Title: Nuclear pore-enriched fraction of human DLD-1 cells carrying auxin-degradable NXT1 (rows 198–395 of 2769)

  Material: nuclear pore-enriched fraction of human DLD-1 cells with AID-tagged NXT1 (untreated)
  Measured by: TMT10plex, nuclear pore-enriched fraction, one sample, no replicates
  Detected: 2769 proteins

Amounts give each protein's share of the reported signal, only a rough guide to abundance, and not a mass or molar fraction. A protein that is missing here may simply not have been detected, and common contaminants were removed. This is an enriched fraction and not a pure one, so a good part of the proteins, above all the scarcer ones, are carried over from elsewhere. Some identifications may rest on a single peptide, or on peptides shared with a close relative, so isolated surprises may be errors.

  TP53-binding protein 1 (TP53BP1)  0.095%, known location: nucleus and chromosome
  Heterogeneous nuclear ribonucleoprotein D0 (HNRNPD)  0.094%, known location: nucleus and cytoplasm
  Poly(U)-binding-splicing factor PUF60 (PUF60)  0.094%, known location: nucleus
  Calponin-3 (CNN3)  0.094%
  CAP-Gly domain-containing linker protein 1 (CLIP1)  0.093%, known location: cytoplasm and cytoskeleton
  Protein TASOR (TASOR)  0.093%, known location: nucleus and chromosome
  SWI/SNF-related matrix-associated actin-dependent regulator of chromatin subfamily A member 4 (SMARCA4)  0.092%, known location: nucleus
  E3 ubiquitin-protein ligase RBBP6 (RBBP6)  0.092%, known location: nucleus and nucleolus
  Afadin (AFDN)  0.091%, known location: cell junction and adherens junction
  Isoleucine--tRNA ligase, cytoplasmic (IARS1)  0.091%, known location: cytoplasm and cytosol
  WD repeat-containing protein 36 (WDR36)  0.091%
  Peptidyl-prolyl cis-trans isomerase FKBP3 (FKBP3)  0.09%, known location: nucleus
  Replication factor C subunit 1 (RFC1)  0.09%, known location: nucleus
  Cleavage and polyadenylation specificity factor subunit 1 (CPSF1)  0.09%, known location: nucleus and nucleoplasm
  Zinc finger RNA-binding protein (ZFR)  0.09%, known location: nucleus and cytoplasm
  Metastasis-associated protein MTA2 (MTA2)  0.089%, known location: nucleus
  Septin-11 (SEPTIN11)  0.088%, known location: cytoplasm and cytoskeleton
  Periodic tryptophan protein 2 homolog (PWP2)  0.088%, known location: nucleus and nucleolus
  Probable ATP-dependent RNA helicase DDX46 (DDX46)  0.088%, known location: nucleus and cajal body
  Dynamin-2 (DNM2)  0.088%, known location: cytoplasm and cytoskeleton
  Structural maintenance of chromosomes protein 5 (SMC5)  0.088%, known location: nucleus and chromosome
  Ribosome-binding protein 1 (RRBP1)  0.087%, known location: endoplasmic reticulum
  Centromere protein F (CENPF)  0.087%, known location: cytoplasm and perinuclear region
  Serine/threonine-protein phosphatase 1 regulatory subunit 10 (PPP1R10)  0.086%, known location: nucleus and chromosome
  Serine/threonine-protein kinase VRK1 (VRK1)  0.086%, known location: nucleus and cytoplasm
  Chromosome-associated kinesin KIF4A (KIF4A)  0.086%, known location: nucleus and cytoplasm
  U3 small nucleolar RNA-interacting protein 2 (RRP9)  0.086%, known location: nucleus and nucleolus
  Nucleoporin NUP188 (NUP188)  0.085%, known location: nucleus and nuclear pore complex
  THO complex subunit 1 (THOC1)  0.085%, known location: nucleus and nucleoplasm
  Death-inducer obliterator 1 (DIDO1)  0.084%, known location: cytoplasm and nucleus
  Exosome RNA helicase MTR4 (MTREX)  0.084%, known location: nucleus and nucleoplasm
  DNA repair nuclease/redox regulator APEX1 (APEX1)  0.083%, known location: nucleus and nucleolus
  28S rRNA (cytosine(4447)-C(5))-methyltransferase (NOP2)  0.083%, known location: nucleus and nucleolus
  Sickle tail protein homolog (KIAA1217)  0.083%, known location: cytoplasm and cytoskeleton
  Protein POF1B (POF1B)  0.083%, known location: cell junction and tight junction
  Structural maintenance of chromosomes protein 6 (SMC6)  0.083%, known location: nucleus and chromosome
  Complement decay-accelerating factor (CD55)  0.082%, known location: cell membrane and secreted
  182 kDa tankyrase-1-binding protein (TNKS1BP1)  0.082%, known location: nucleus and cytoplasm
  High mobility group protein HMG-I/HMG-Y (HMGA1)  0.082%, known location: nucleus and chromosome
  Sciellin (SCEL)  0.081%, known location: cytoplasm and membrane
  Bcl-2-associated transcription factor 1 (BCLAF1)  0.081%, known location: cytoplasm and nucleus
  Non-histone chromosomal protein HMG-14 (HMGN1)  0.081%, known location: nucleus and cytoplasm
  Nuclear pore complex protein Nup160 (NUP160)  0.081%, known location: nucleus and nuclear pore complex
  Nuclear pore membrane glycoprotein 210 (NUP210)  0.08%, known location: nucleus and nuclear pore complex
  DNA damage-binding protein 1 (DDB1)  0.08%, known location: cytoplasm and nucleus
  MYND-type zinc finger-containing chromatin reader ZMYND8 (ZMYND8)  0.08%, known location: nucleus and chromosome
  Pinin (PNN)  0.079%, known location: nucleus and cell junction
  Nuclear pore complex protein Nup155 (NUP155)  0.079%, known location: nucleus and nuclear pore complex
  Lysine-specific histone demethylase 1A (KDM1A)  0.079%, known location: nucleus and chromosome
  Nucleoporin p54 (NUP54)  0.079%, known location: nucleus and nuclear pore complex
  Gamma-adducin (ADD3)  0.079%, known location: cytoplasm and cytoskeleton
  Protocadherin Fat 1 (FAT1)  0.078%, known location: cell membrane and nucleus
  U4/U6.U5 tri-snRNP-associated protein 1 (SART1)  0.078%, known location: nucleus
  Clathrin heavy chain 1 (CLTC)  0.078%, known location: cytoplasmic vesicle membrane and membrane
  Core histone macro-H2A.1 (MACROH2A1)  0.078%, known location: nucleus and chromosome
  Actin-related protein 2/3 complex subunit 2 (ARPC2)  0.078%, known location: cytoplasm and cytoskeleton
  General transcription factor 3C polypeptide 1 (GTF3C1)  0.077%, known location: nucleus
  Eukaryotic translation initiation factor 2 subunit 3 (EIF2S3)  0.077%, known location: cytoplasm and cytosol
  PHD finger protein 3 (PHF3)  0.077%
  Paired amphipathic helix protein Sin3a (SIN3A)  0.077%, known location: nucleus and nucleolus
  Kinesin-like protein KIF2A (KIF2A)  0.077%, known location: cytoplasm and cytoskeleton
  Scaffold attachment factor B2 (SAFB2)  0.076%, known location: cytoplasm and nucleus
  Cysteine and glycine-rich protein 1 (CSRP1)  0.076%, known location: nucleus
  S1 RNA-binding domain-containing protein 1 (SRBD1)  0.076%
  Zinc finger protein 185 (ZNF185)  0.075%, known location: cytoplasm and cytoskeleton
  CCAAT/enhancer-binding protein zeta (CEBPZ)  0.075%, known location: nucleus
  THO complex subunit 3 (THOC3)  0.075%, known location: nucleus
  Pre-mRNA-processing factor 6 (PRPF6)  0.074%, known location: nucleus and nucleoplasm
  pre-mRNA 3' end processing protein WDR33 (WDR33)  0.074%, known location: nucleus
  Pyruvate kinase PKM (PKM)  0.074%, known location: cytoplasm and nucleus
  Double-stranded RNA-specific adenosine deaminase (ADAR)  0.074%, known location: cytoplasm and nucleus
  SWI/SNF-related matrix-associated actin-dependent regulator of chromatin subfamily E member 1 (SMARCE1)  0.073%, known location: nucleus
  Serine/arginine repetitive matrix protein 2 (SRRM2)  0.073%, known location: nucleus
  RuvB-like 2 (RUVBL2)  0.073%, known location: nucleus and nucleoplasm
  Ran GTPase-activating protein 1 (RANGAP1)  0.073%, known location: cytoplasm and nucleus
  Histone H2A.Z (H2AZ1)  0.072%, known location: nucleus and chromosome
  Alpha-actinin-4 (ACTN4)  0.072%, known location: nucleus and cytoplasm
  THO complex subunit 5 (THOC5)  0.072%, known location: nucleus and cytoplasm
  Pleckstrin homology-like domain family B member 2 (PHLDB2)  0.071%, known location: cytoplasm and cell cortex
  Serine/threonine-protein kinase MRCK beta (CDC42BPB)  0.071%, known location: cytoplasm and cell membrane
  Zinc finger MYM-type protein 2 (ZMYM2)  0.07%, known location: nucleus
  SH3 domain-containing kinase-binding protein 1 (SH3KBP1)  0.07%, known location: cytoplasm and cytoskeleton
  Nuclear pore complex protein Nup88 (NUP88)  0.07%, known location: nucleus and nuclear pore complex
  F-actin-capping protein subunit alpha-1 (CAPZA1)  0.069%, known location: cytoplasm and cytoskeleton
  WD repeat-containing protein 43 (WDR43)  0.069%, known location: nucleus and nucleolus
  RNA-binding protein 39 (RBM39)  0.069%, known location: nucleus
  DNA repair protein XRCC1 (XRCC1)  0.069%, known location: nucleus and chromosome
  Arginine--tRNA ligase, cytoplasmic (RARS1)  0.069%, known location: cytoplasm and cytosol
  E3 ubiquitin-protein ligase UHRF1 (UHRF1)  0.069%, known location: nucleus
  WD repeat-containing protein 82 (WDR82)  0.069%, known location: nucleus and chromosome
  Zinc finger CCCH domain-containing protein 11A (ZC3H11A)  0.068%, known location: nucleus
  Ubiquitin carboxyl-terminal hydrolase 39 (USP39)  0.068%, known location: nucleus
  Transformation/transcription domain-associated protein (TRRAP)  0.068%, known location: nucleus
  SNW domain-containing protein 1 (SNW1)  0.068%, known location: nucleus
  Plakophilin-3 (PKP3)  0.068%, known location: nucleus and cell junction
  RNA cytidine acetyltransferase (NAT10)  0.068%, known location: nucleus and nucleolus
  Occludin (OCLN)  0.068%, known location: cell membrane and cell junction
  Catenin delta-1 (CTNND1)  0.067%, known location: cell junction and adherens junction
  Proliferation-associated protein 2G4 (PA2G4)  0.067%, known location: cytoplasm and nucleus
  Pogo transposable element with ZNF domain (POGZ)  0.067%, known location: nucleus and chromosome
  Bromodomain-containing protein 2 (BRD2)  0.067%, known location: nucleus and chromosome
  Actin-related protein 2/3 complex subunit 1A (ARPC1A)  0.067%, known location: cytoplasm and cytoskeleton
  Double-strand break repair protein MRE11 (MRE11)  0.067%, known location: nucleus and chromosome
  Epithelial cell adhesion molecule (EPCAM)  0.066%, known location: lateral cell membrane and cell junction
  Nipped-B-like protein (NIPBL)  0.066%, known location: nucleus and chromosome
  Glutamine--tRNA ligase (QARS1)  0.066%, known location: cytoplasm and cytosol
  Nucleolar protein 8 (NOL8)  0.065%, known location: nucleus and nucleolus
  Histone H1.2 (H1-2)  0.065%, known location: nucleus and chromosome
  ATP-dependent RNA helicase DDX1 (DDX1)  0.064%, known location: nucleus and cytoplasm
  Delta-1-pyrroline-5-carboxylate synthase (ALDH18A1)  0.064%, known location: mitochondrion
  ATPase MORC2 (MORC2)  0.064%, known location: nucleus and cytoplasm
  Unconventional myosin-XVIIIa (MYO18A)  0.064%, known location: Golgi and cytoplasm
  Tubulin alpha-4A chain (TUBA4A)  0.063%, known location: cytoplasm and cytoskeleton
  ELKS/Rab6-interacting/CAST family member 1 (ERC1)  0.063%, known location: cytoplasm and cytoskeleton
  Aspartate--tRNA ligase, cytoplasmic (DARS1)  0.063%, known location: cytoplasm and cytosol
  Eukaryotic translation initiation factor 5B (EIF5B)  0.063%, known location: cytoplasm
  Heterogeneous nuclear ribonucleoprotein L-like (HNRNPLL)  0.063%
  Kinesin-like protein KIF2C (KIF2C)  0.063%, known location: cytoplasm and cytoskeleton
  X-ray repair cross-complementing protein 5 (XRCC5)  0.062%, known location: nucleus and nucleolus
  WD repeat-containing protein 5 (WDR5)  0.062%, known location: nucleus
  Tyrosine--tRNA ligase, cytoplasmic (YARS1)  0.062%, known location: cytoplasm and nucleus
  Small ribosomal subunit protein RACK1 (RACK1)  0.062%, known location: cell membrane and cytoplasm
  Mediator of RNA polymerase II transcription subunit 12 (MED12)  0.062%, known location: nucleus
  Small nuclear ribonucleoprotein F (SNRPF)  0.062%, known location: cytoplasm and cytosol
  E1A-binding protein p400 (EP400)  0.062%, known location: nucleus
  RNA-binding protein 15 (RBM15)  0.061%, known location: nucleus and nucleoplasm
  Protein Red (IK)  0.061%, known location: nucleus and nucleoplasm
  Nuclear pore complex protein Nup50 (NUP50)  0.061%, known location: nucleus and nuclear pore complex
  U5 small nuclear ribonucleoprotein 40 kDa protein (SNRNP40)  0.06%, known location: nucleus
  Protein SON (SON)  0.06%, known location: nucleus
  CAP-Gly domain-containing linker protein 2 (CLIP2)  0.06%, known location: cytoplasm and cytoskeleton
  Histone deacetylase 1 (HDAC1)  0.06%, known location: nucleus
  Pre-mRNA cleavage complex 2 protein Pcf11 (PCF11)  0.059%, known location: nucleus
  Biorientation of chromosomes in cell division protein 1-like 1 (BOD1L1)  0.059%, known location: chromosome
  E3 ubiquitin-protein ligase BRE1B (RNF40)  0.059%, known location: nucleus
  AP-2 complex subunit beta (AP2B1)  0.059%, known location: cell membrane and membrane
  Heterogeneous nuclear ribonucleoprotein M (HNRNPM)  0.059%, known location: nucleus and nucleolus
  H/ACA ribonucleoprotein complex subunit DKC1 (DKC1)  0.059%, known location: nucleus and nucleolus
  Nuclear pore complex protein Nup107 (NUP107)  0.059%, known location: nucleus and nuclear pore complex
  Bifunctional polynucleotide phosphatase/kinase (PNKP)  0.059%, known location: nucleus and chromosome
  Mediator of RNA polymerase II transcription subunit 1 (MED1)  0.058%, known location: nucleus
  Exosome complex component 10 (EXOSC10)  0.058%, known location: cytoplasm and nucleus
  Serine/arginine-rich splicing factor 11 (SRSF11)  0.058%, known location: nucleus
  InaD-like protein (PATJ)  0.058%, known location: cell junction and tight junction
  Phenylalanine--tRNA ligase beta subunit (FARSB)  0.057%, known location: cytoplasm
  Eukaryotic translation initiation factor 2 subunit 2 (EIF2S2)  0.057%, known location: cytoplasm and cytosol
  Periphilin-1 (PPHLN1)  0.057%, known location: nucleus and cytoplasm
  U3 small nucleolar ribonucleoprotein protein MPP10 (MPHOSPH10)  0.057%, known location: nucleus and nucleolus
  U4/U6 small nuclear ribonucleoprotein Prp4 (PRPF4)  0.057%, known location: nucleus
  X-ray repair cross-complementing protein 6 (XRCC6)  0.057%, known location: nucleus and chromosome
  U3 small nucleolar RNA-associated protein 4 homolog (UTP4)  0.056%, known location: nucleus and nucleolus
  Ankycorbin (RAI14)  0.056%, known location: cytoplasm and cytoskeleton
  Cell division cycle 5-like protein (CDC5L)  0.056%, known location: nucleus and cytoplasm
  Nuclear RNA export factor 1 (NXF1)  0.056%, known location: nucleus and nucleoplasm
  Elongation factor 2 (EEF2)  0.056%, known location: cytoplasm and nucleus
  Echinoderm microtubule-associated protein-like 4 (EML4)  0.055%, known location: cytoplasm and cytoskeleton
  General transcription factor 3C polypeptide 4 (GTF3C4)  0.055%, known location: nucleus
  Transcription elongation factor SPT5 (SUPT5H)  0.055%, known location: nucleus
  5'-nucleotidase (NT5E)  0.055%, known location: cell membrane
  WD repeat-containing protein 1 (WDR1)  0.055%, known location: cytoplasm and cytoskeleton
  Splicing factor 3A subunit 1 (SF3A1)  0.055%, known location: nucleus
  Grainyhead-like protein 2 homolog (GRHL2)  0.055%, known location: nucleus and membrane
  Band 4.1-like protein 2 (EPB41L2)  0.055%, known location: cytoplasm and cytoskeleton
  Galectin-8 (LGALS8)  0.055%, known location: cytoplasmic vesicle and cytoplasm
  Nuclear receptor coactivator 5 (NCOA5)  0.055%, known location: nucleus
  Dedicator of cytokinesis protein 9 (DOCK9)  0.054%, known location: endomembrane system
  N-acylneuraminate cytidylyltransferase (CMAS)  0.054%, known location: nucleus
  Staphylococcal nuclease domain-containing protein 1 (SND1)  0.054%, known location: cytoplasm and nucleus
  Transcriptional repressor p66-alpha (GATAD2A)  0.053%, known location: nucleus and chromosome
  Nucleolar protein 11 (NOL11)  0.053%, known location: nucleus and nucleolus
  General transcription factor II-I (GTF2I)  0.053%, known location: cytoplasm and nucleus
  CUB domain-containing protein 1 (CDCP1)  0.053%, known location: cell membrane and secreted
  Cadherin-1 (CDH1)  0.053%, known location: cell junction and adherens junction
  Serine/threonine-protein kinase MRCK alpha (CDC42BPA)  0.052%, known location: cytoplasm and cell projection
  E3 ubiquitin-protein ligase BRE1A (RNF20)  0.052%, known location: nucleus
  Nuclear pore glycoprotein p62 (NUP62)  0.051%, known location: nucleus and nuclear pore complex
  Villin-like protein (VILL)  0.051%
  Actin-related protein 2/3 complex subunit 5 (ARPC5)  0.051%, known location: cytoplasm and cytoskeleton
  F-actin-uncapping protein LRRC16A (CARMIL1)  0.051%, known location: cytoplasm and cytoskeleton
  High mobility group protein B3 (HMGB3)  0.051%, known location: nucleus and chromosome
  Nucleoporin SEH1 (SEH1L)  0.051%, known location: chromosome and centromere
  Double-strand-break repair protein rad21 homolog (RAD21)  0.051%, known location: nucleus and chromosome
  Bromodomain-containing protein 4 (BRD4)  0.05%, known location: nucleus and chromosome
  Protein phosphatase 1 regulatory subunit 12A (PPP1R12A)  0.05%, known location: cytoplasm and cytoskeleton
  Cleavage and polyadenylation specificity factor subunit 6 (CPSF6)  0.05%, known location: nucleus and nucleoplasm
  Aminoacyl tRNA synthase complex-interacting multifunctional protein 1 (AIMP1)  0.05%, known location: nucleus and cytoplasm
  5'-3' exoribonuclease 2 (XRN2)  0.05%, known location: nucleus and nucleolus
  SERPINE1 mRNA-binding protein 1 (SERBP1)  0.05%, known location: cytoplasm and nucleus
  AP-2 complex subunit alpha-2 (AP2A2)  0.049%, known location: cell membrane and membrane
  Protein 4.1 (EPB41)  0.049%, known location: cytoplasm and cytoskeleton
  Polycomb protein EED (EED)  0.049%, known location: nucleus and chromosome
  Lysine--tRNA ligase (KARS1)  0.049%, known location: cytoplasm and cytosol
  Non-histone chromosomal protein HMG-17 (HMGN2)  0.049%, known location: nucleus and cytoplasm
  Kinesin-like protein KIF23 (KIF23)  0.049%, known location: nucleus and cytoplasm
  Chromodomain-helicase-DNA-binding protein 8 (CHD8)  0.048%, known location: nucleus
  RNA-splicing ligase RtcB homolog (RTCB)  0.048%, known location: nucleus and cytoplasm
  Catenin alpha-1 (CTNNA1)  0.048%, known location: cytoplasm and cytoskeleton
  60S ribosome subunit biogenesis protein NIP7 homolog (NIP7)  0.048%, known location: nucleus and nucleolus